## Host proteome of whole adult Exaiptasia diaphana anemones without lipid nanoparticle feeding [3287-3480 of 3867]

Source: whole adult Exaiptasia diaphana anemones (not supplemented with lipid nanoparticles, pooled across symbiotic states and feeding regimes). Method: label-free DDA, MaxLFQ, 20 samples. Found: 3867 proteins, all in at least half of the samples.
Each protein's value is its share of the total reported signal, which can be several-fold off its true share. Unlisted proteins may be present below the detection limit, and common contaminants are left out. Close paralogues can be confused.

3287. KXJ10255.1 (Hatching enzyme) — 9.4 ppm
3288. KXJ18291.1 (hypothetical protein AC249_AIPGENE23472) — 9.4 ppm
3289. KXJ21066.1 (Early endosome antigen 1) — 9.4 ppm
3290. KXJ12638.1 (Insulin-like growth factor 2 mRNA-binding protein 1) — 9.4 ppm
3291. KXJ17004.1 (Double C2-like domain-containing protein beta) — 9.4 ppm
3292. KXJ21258.1 (hypothetical protein AC249_AIPGENE1470) — 9.3 ppm
3293. KXJ16217.1 (Phosducin-like protein 3) — 9.3 ppm
3294. KXJ21166.1 (Tyrosine-protein phosphatase non-receptor type 4) — 9.3 ppm
3295. KXJ07963.1 (hypothetical protein AC249_AIPGENE7153) — 9.3 ppm
3296. KXJ26674.1 (GMP synthase [glutamine-hydrolyzing]) — 9.3 ppm
3297. KXJ28094.1 (Uridine phosphorylase 1) — 9.3 ppm
3298. KXJ19814.1 (Translocation protein SEC62) — 9.3 ppm
3299. KXJ12684.1 (von Willebrand factor A domain-containing protein 5B1) — 9.3 ppm
3300. KXJ18094.1 (ATPase ASNA1-like) — 9.3 ppm
3301. KXJ23650.1 (WW domain-binding protein 2) — 9.3 ppm
3302. KXJ20450.1 (WD repeat-containing protein 90) — 9.2 ppm
3303. KXJ13310.1 (Pre-mRNA-processing factor 39) — 9.2 ppm
3304. KXJ25616.1 (Arylsulfatase B) — 9.2 ppm
3305. KXJ09109.1 (Agrin) — 9.2 ppm
3306. KXJ18384.1 (Dedicator of cytokinesis protein 2) — 9.2 ppm
3307. KXJ14468.1 (Enolase-phosphatase E1) — 9.2 ppm
3308. KXJ21298.1 (hypothetical protein AC249_AIPGENE22348) — 9.1 ppm
3309. KXJ13252.1 (hypothetical protein AC249_AIPGENE23866) — 9.1 ppm
3310. KXJ15012.1 (Exocyst complex component 4) — 9.1 ppm
3311. KXJ25391.1 (hypothetical protein AC249_AIPGENE6973) — 9.1 ppm
3312. KXJ05058.1 (Stomatin-1, partial) — 9.1 ppm
3313. KXJ08999.1 (hypothetical protein AC249_AIPGENE19524) — 9.1 ppm
3314. KXJ18863.1 (Outer dense fiber protein 2) — 9.1 ppm
3315. KXJ09145.1 (Msx2-interacting protein) — 9.1 ppm
3316. KXJ06535.1 (Cysteine string protein) — 9.1 ppm
3317. KXJ27244.1 (hypothetical protein AC249_AIPGENE17637) — 9.1 ppm
3318. KXJ21948.1 (Ferric-chelate reductase 1) — 9 ppm
3319. KXJ19669.1 (Casein kinase II subunit beta) — 9 ppm
3320. KXJ19713.1 (Mechanosensory protein 2) — 9 ppm
3321. KXJ13417.1 (Toxin CaTX-A) — 9 ppm
3322. KXJ16437.1 (Synembryn-A) — 8.9 ppm
3323. KXJ21681.1 (Eukaryotic elongation factor 2 kinase) — 8.9 ppm
3324. KXJ13035.1 (Importin-4) — 8.9 ppm
3325. KXJ18708.1 (Lactadherin) — 8.9 ppm
3326. KXJ04205.1 (15-hydroxyprostaglandin dehydrogenase) — 8.9 ppm
3327. KXJ23748.1 (hypothetical protein AC249_AIPGENE4486) — 8.9 ppm
3328. KXJ04212.1 (15-hydroxyprostaglandin dehydrogenase) — 8.9 ppm
3329. KXJ16333.1 (WSC domain-containing protein 1) — 8.9 ppm
3330. KXJ07043.1 (putative universal stress protein SSP1056) — 8.9 ppm
3331. KXJ19839.1 (GTP cyclohydrolase 1) — 8.8 ppm
3332. KXJ21841.1 (hypothetical protein AC249_AIPGENE12199) — 8.8 ppm
3333. KXJ22383.1 (Myotubularin-related protein 2) — 8.8 ppm
3334. KXJ12326.1 (Xanthine dehydrogenase) — 8.8 ppm
3335. KXJ28571.1 (Cytokine receptor-like factor 3) — 8.8 ppm
3336. KXJ26458.1 (Mothers against decapentaplegic-like 1) — 8.7 ppm
3337. KXJ07765.1 (Intraflagellar transport protein 27-like) — 8.7 ppm
3338. KXJ23080.1 (Transcription elongation regulator 1) — 8.7 ppm
3339. KXJ14515.1 (Nuclear pore glycoprotein p62) — 8.6 ppm
3340. KXJ20430.1 (Retinol dehydrogenase 8) — 8.6 ppm
3341. KXJ10522.1 (Beta-catenin-like protein 1) — 8.6 ppm
3342. KXJ16412.1 (Parkin coregulated gene protein-like) — 8.6 ppm
3343. KXJ14114.1 (Exosome complex component RRP41) — 8.6 ppm
3344. KXJ21783.1 (Aquaporin-10) — 8.6 ppm
3345. KXJ18453.1 (1-acylglycerol-3-phosphate O-acyltransferase ABHD5) — 8.6 ppm
3346. KXJ19793.1 (hypothetical protein AC249_AIPGENE12072) — 8.6 ppm
3347. KXJ14651.1 (DNA topoisomerase 1) — 8.5 ppm
3348. KXJ23601.1 (Neurogenic locus notch-like protein 2) — 8.5 ppm
3349. KXJ14687.1 (Fibrillin-2) — 8.5 ppm
3350. KXJ18720.1 (hypothetical protein AC249_AIPGENE13387) — 8.5 ppm
3351. KXJ18439.1 (30S ribosomal protein S17) — 8.5 ppm
3352. KXJ25272.1 (Dynein heavy chain 5, axonemal) — 8.4 ppm
3353. KXJ21284.1 (putative 28S rRNA (cytosine(4447)-C(5))-methyltransferase) — 8.4 ppm
3354. KXJ16731.1 (Bifunctional coenzyme A synthase) — 8.4 ppm
3355. KXJ29754.1 (U6 snRNA-associated Sm-like protein LSm1) — 8.4 ppm
3356. KXJ29995.1 (4-coumarate--CoA ligase 1) — 8.4 ppm
3357. KXJ22260.1 (NAD-dependent protein deacetylase sirtuin-2) — 8.4 ppm
3358. KXJ29853.1 (MAGUK p55 subfamily member 5) — 8.4 ppm
3359. KXJ10350.1 (WD repeat, SAM and U-box domain-containing protein 1) — 8.4 ppm
3360. KXJ18049.1 (Protein lin-54-like) — 8.3 ppm
3361. KXJ16657.1 (hypothetical protein AC249_AIPGENE10169) — 8.3 ppm
3362. KXJ21261.1 (hypothetical protein AC249_AIPGENE1471) — 8.3 ppm
3363. KXJ18139.1 (FGFR1 oncogene partner 2-like) — 8.3 ppm
3364. KXJ28391.1 (THO complex subunit 2) — 8.2 ppm
3365. KXJ09353.1 (Gelsolin-like protein 1) — 8.2 ppm
3366. KXJ09475.1 (Dysferlin) — 8.2 ppm
3367. KXJ04786.1 (Dynein beta chain, ciliary, partial) — 8.2 ppm
3368. KXJ26526.1 (Beta-sarcoglycan) — 8.2 ppm
3369. KXJ14439.1 (Vesicle transport through interaction with t-SNAREs-like 1B) — 8.2 ppm
3370. KXJ19093.1 (Selenoprotein N) — 8.1 ppm
3371. KXJ17570.1 (Arrestin domain-containing protein 3) — 8.1 ppm
3372. KXJ28234.1 (DnaJ-like subfamily B member 2) — 8 ppm
3373. KXJ09248.1 (Venom prothrombin activator oscutarin-C non-catalytic subunit) — 8 ppm
3374. KXJ29926.1 (Methionine synthase) — 8 ppm
3375. KXJ05067.1 (Aminopeptidase N, partial) — 8 ppm
3376. KXJ10503.1 (Exocyst complex component 8) — 8 ppm
3377. KXJ06918.1 (hypothetical protein AC249_AIPGENE2176) — 8 ppm
3378. KXJ20144.1 (hypothetical protein AC249_AIPGENE21330) — 8 ppm
3379. KXJ26816.1 (Deoxyuridine 5'-triphosphate nucleotidohydrolase) — 8 ppm
3380. KXJ06219.1 (hypothetical protein AC249_AIPGENE9826) — 8 ppm
3381. KXJ12549.1 (RIB43A-like with coiled-coils protein 2) — 7.9 ppm
3382. KXJ26769.1 (Mothers against decapentaplegic-like 4) — 7.9 ppm
3383. KXJ28371.1 (Host cell factor 1) — 7.9 ppm
3384. KXJ12857.1 (Failed axon connections-like) — 7.9 ppm
3385. KXJ18819.1 (Cat eye syndrome critical region protein 2) — 7.9 ppm
3386. KXJ10457.1 (Carboxypeptidase B2) — 7.9 ppm
3387. KXJ17973.1 (Hsp90 co-chaperone Cdc37) — 7.9 ppm
3388. KXJ20811.1 (Fibroblast growth factor receptor 3) — 7.9 ppm
3389. KXJ24792.1 (WAS protein family-like 1) — 7.8 ppm
3390. KXJ19006.1 (Dimethylglycine dehydrogenase, mitochondrial) — 7.8 ppm
3391. KXJ09975.1 (Ankyrin-1) — 7.8 ppm
3392. KXJ20816.1 (ATP-dependent helicase brm) — 7.8 ppm
3393. KXJ29496.1 (Cytochrome P450 3A24) — 7.8 ppm
3394. KXJ30038.1 (Zinc finger FYVE domain-containing protein 21) — 7.8 ppm
3395. KXJ16800.1 (Niemann-Pick C1 protein) — 7.8 ppm
3396. KXJ24740.1 (Serine/threonine-protein kinase VRK1) — 7.8 ppm
3397. KXJ23484.1 (Mannosyl-oligosaccharide glucosidase) — 7.7 ppm
3398. KXJ09579.1 (Uncharacterized protein C10orf35-like) — 7.7 ppm
3399. KXJ25968.1 (Amyloid beta A4 precursor protein-binding family A member 2) — 7.7 ppm
3400. KXJ07993.1 (Sodium-dependent neutral amino acid transporter B(0)AT2) — 7.7 ppm
3401. KXJ23154.1 (Cohesin subunit SA-1) — 7.7 ppm
3402. KXJ19475.1 (Rho-related protein racA) — 7.7 ppm
3403. KXJ15035.1 (Thymidylate kinase) — 7.7 ppm
3404. KXJ15948.1 (Calcyphosin-like protein) — 7.7 ppm
3405. KXJ05455.1 (Lupus La protein-like, partial) — 7.6 ppm
3406. KXJ16688.1 (Zinc transporter 7) — 7.6 ppm
3407. KXJ08502.1 (hypothetical protein AC249_AIPGENE7862, partial) — 7.6 ppm
3408. KXJ16014.1 (Chitinase 3) — 7.6 ppm
3409. KXJ24726.1 (28S ribosomal protein S5, mitochondrial) — 7.6 ppm
3410. KXJ24719.1 (Gamma-butyrobetaine dioxygenase) — 7.6 ppm
3411. KXJ13944.1 (Cytochrome P450 3A4) — 7.6 ppm
3412. KXJ28116.1 (Vacuolar-sorting protein SNF8) — 7.6 ppm
3413. KXJ12204.1 (Ubiquitin-like modifier-activating enzyme ATG7) — 7.6 ppm
3414. KXJ12810.1 (Angiopoietin-1 receptor) — 7.6 ppm
3415. KXJ18671.1 (BRO1 domain-containing protein BROX) — 7.6 ppm
3416. KXJ09249.1 (Adenylosuccinate synthetase) — 7.6 ppm
3417. KXJ24988.1 (Heat shock 70 kDa protein 12B) — 7.6 ppm
3418. KXJ26644.1 (Nuclear distribution protein nudE-like 1) — 7.6 ppm
3419. KXJ24031.1 (Coagulation factor VIII) — 7.5 ppm
3420. KXJ26589.1 (Gamma-glutamyl hydrolase) — 7.5 ppm
3421. KXJ10587.1 (Riboflavin-binding protein) — 7.5 ppm
3422. KXJ26662.1 (Transmembrane channel-like protein 7) — 7.5 ppm
3423. KXJ26593.1 (Pleckstrin-likey domain-containing family H member 1) — 7.5 ppm
3424. KXJ05720.1 (BTB/POZ domain-containing protein KCTD21) — 7.5 ppm
3425. KXJ24790.1 (U4/U6 small nuclear ribonucleoprotein Prp31) — 7.5 ppm
3426. KXJ25626.1 (Glutathione S-transferase Mu 1) — 7.5 ppm
3427. KXJ22715.1 (Trimethyllysine dioxygenase, mitochondrial) — 7.5 ppm
3428. KXJ15894.1 (Coadhesin) — 7.4 ppm
3429. KXJ16739.1 (hypothetical protein AC249_AIPGENE17656) — 7.4 ppm
3430. KXJ17088.1 (Splicing factor, arginine/serine-rich 15) — 7.4 ppm
3431. KXJ10978.1 (COMM domain-containing protein 6) — 7.4 ppm
3432. KXJ23257.1 (Double-stranded RNA-specific editase 1) — 7.4 ppm
3433. KXJ15107.1 (Chitin synthase 6) — 7.3 ppm
3434. KXJ20415.1 (Multidrug resistance-associated protein 1) — 7.2 ppm
3435. KXJ21618.1 (Protein-glutamine gamma-glutamyltransferase K) — 7.2 ppm
3436. KXJ27061.1 (Nicotinamide N-methyltransferase) — 7.2 ppm
3437. KXJ18545.1 (Golgi-associated plant pathogenesis-related protein 1) — 7.2 ppm
3438. KXJ26578.1 (hypothetical protein AC249_AIPGENE8218) — 7.2 ppm
3439. KXJ23674.1 (Nuclear protein localization protein 4-like) — 7.2 ppm
3440. KXJ11252.1 (hypothetical protein AC249_AIPGENE8487) — 7.1 ppm
3441. KXJ25667.1 (Serine/threonine-protein phosphatase CPPED1) — 7.1 ppm
3442. KXJ24410.1 (putative oxidoreductase YrbE) — 7.1 ppm
3443. KXJ07060.1 (Vascular endothelial growth factor receptor 2) — 7.1 ppm
3444. KXJ12550.1 (hypothetical protein AC249_AIPGENE14584) — 7.1 ppm
3445. KXJ18774.1 (Iodotyrosine dehalogenase 1) — 7.1 ppm
3446. KXJ10359.1 (hypothetical protein AC249_AIPGENE17981) — 7 ppm
3447. KXJ23309.1 (Sodium-dependent phosphate transport protein 2B) — 7 ppm
3448. KXJ23786.1 (Transmembrane protease serine 11D) — 7 ppm
3449. KXJ10849.1 (Protein FAM192A) — 7 ppm
3450. KXJ29471.1 (hypothetical protein AC249_AIPGENE27070) — 7 ppm
3451. KXJ22011.1 (3-phosphoinositide-dependent protein kinase 1) — 7 ppm
3452. KXJ27329.1 (hypothetical protein AC249_AIPGENE19019) — 6.9 ppm
3453. KXJ29757.1 (Intraflagellar transport protein 57-like) — 6.9 ppm
3454. KXJ26931.1 (Derlin-1) — 6.9 ppm
3455. KXJ28935.1 (Peroxisomal sarcosine oxidase) — 6.9 ppm
3456. KXJ14261.1 (Muscle, skeletal receptor tyrosine protein kinase) — 6.9 ppm
3457. KXJ21533.1 (50 kDa hatching enzyme) — 6.9 ppm
3458. KXJ11405.1 (Grainyhead-like protein 2-like) — 6.9 ppm
3459. KXJ29885.1 (Hydroxyacid oxidase 1) — 6.9 ppm
3460. KXJ18707.1 (Adenylate kinase 8) — 6.9 ppm
3461. KXJ15133.1 (Cystathionine gamma-synthase) — 6.9 ppm
3462. KXJ23669.1 (hypothetical protein AC249_AIPGENE20572) — 6.9 ppm
3463. KXJ23519.1 (Rhotekin) — 6.9 ppm
3464. KXJ29801.1 (Stonin-2) — 6.9 ppm
3465. KXJ26988.1 (Palmitoyltransferase ZDHHC17) — 6.9 ppm
3466. KXJ20566.1 (Zinc metalloproteinase nas-4) — 6.9 ppm
3467. KXJ11400.1 (Iron-regulated protein FrpA) — 6.8 ppm
3468. KXJ20842.1 (S-phase kinase-associated protein 2) — 6.8 ppm
3469. KXJ26550.1 (TGF-beta-activated kinase 1 and MAP3K7-binding protein 1) — 6.8 ppm
3470. KXJ27975.1 (CDK5 regulatory subunit-associated protein 3) — 6.8 ppm
3471. KXJ07742.1 (Sorting nexin-27) — 6.8 ppm
3472. KXJ22379.1 (Non-lysosomal glucosylceramidase) — 6.7 ppm
3473. KXJ14350.1 (Nuclear pore complex protein Nup98-Nup96) — 6.7 ppm
3474. KXJ19478.1 (tRNA3(Ser)-specific nuclease WapA) — 6.7 ppm
3475. KXJ22105.1 (putative tyrosinase-like protein tyr-3) — 6.7 ppm
3476. KXJ29663.1 (GA-binding protein alpha chain) — 6.6 ppm
3477. KXJ09681.1 (CCR4-NOT transcription complex subunit 3) — 6.6 ppm
3478. KXJ14121.1 (Peroxisomal carnitine O-octanoyltransferase) — 6.6 ppm
3479. KXJ17911.1 (DBH-like monooxygenase protein 1) — 6.6 ppm
3480. KXJ16722.1 (FAS-associated factor 1) — 6.6 ppm